== ARFIP1, ADP ribosylation factor interacting protein 1, Macaca fascicularis ==

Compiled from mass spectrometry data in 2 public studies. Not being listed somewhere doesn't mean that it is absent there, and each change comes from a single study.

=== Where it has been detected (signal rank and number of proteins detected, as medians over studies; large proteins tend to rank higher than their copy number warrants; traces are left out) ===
- spinal cord [no. 3000 of 5200 (1 study)]
- cerebral cortex [no. 3200 of 5300 (1 study)]

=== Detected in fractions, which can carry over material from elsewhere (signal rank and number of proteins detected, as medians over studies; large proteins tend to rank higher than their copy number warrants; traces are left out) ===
- cerebral cortex, synaptosomes [no. 2100 of 7900 (1 study)]